## Rattus norvegicus Frg1 – FSHD region gene 1

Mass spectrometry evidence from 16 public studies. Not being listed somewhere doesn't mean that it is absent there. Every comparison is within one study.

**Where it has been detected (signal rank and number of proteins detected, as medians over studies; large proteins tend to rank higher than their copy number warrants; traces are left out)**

thymus; rank 890 of 3800 (1 study)
heart primordium; rank 2000 of 7200 (1 study)
submandibular gland; rank 1700 of 4700 (1 study)
primitive heart tube; rank 2400 of 7100 (1 study)
INS-1E cells; rank 2900 of 10000 (1 study)
RCS cells; rank 1700 of 3400 (1 study)
INS-1 cells; rank 2300 of 5000 (1 study)
glomerulus; rank 3000 of 6200 (1 study)
NR8383 cells; rank 3200 of 6000 (1 study)
cultured neuronal cells; rank 3400 of 6300 (1 study)
heart; rank 3600 of 6700 (1 study)
R28 cells; rank 2900 of 4200 (1 study)
atrial cardiomyocytes; rank 3000 of 4400 (1 study)
lung; rank 4000 of 7600 (2 studies, 3400 to 4600)
kidney tubules; rank 3600 of 5900 (1 study)
testis; rank 3500 of 5600 (1 study)
bone marrow mesenchymal stromal cells; rank 4500 of 7300 (1 study)

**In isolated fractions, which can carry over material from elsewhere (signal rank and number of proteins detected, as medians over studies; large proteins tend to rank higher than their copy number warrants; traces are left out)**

INS-1E cells, membranes; rank 1700 of 9300 (1 study)

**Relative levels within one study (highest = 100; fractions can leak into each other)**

fractions of INS-1E cells: membranes 100, whole 51, nucleus 40, cytoplasm 23

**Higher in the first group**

1 day of differentiation vs undifferentiated myoblasts [membrane-enriched fraction of rat L6 myoblast cell line differentiated into myotubes]: 1.4× (n=3)
3 days of differentiation vs undifferentiated myoblasts [membrane-enriched fraction of rat L6 myoblast cell line differentiated into myotubes]: 1.8× (n=3)
7-day myotubes vs undifferentiated myoblasts [membrane-enriched fraction of rat L6 myoblast cell line differentiated into myotubes]: 1.9× (n=3)

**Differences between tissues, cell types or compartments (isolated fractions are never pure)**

cytoplasm vs total lysate [Rattus norvegicus INS-1E cells]: 2.9× lower (n=3)
membrane fraction vs total lysate [Rattus norvegicus INS-1E cells]: 1.6× higher (n=3)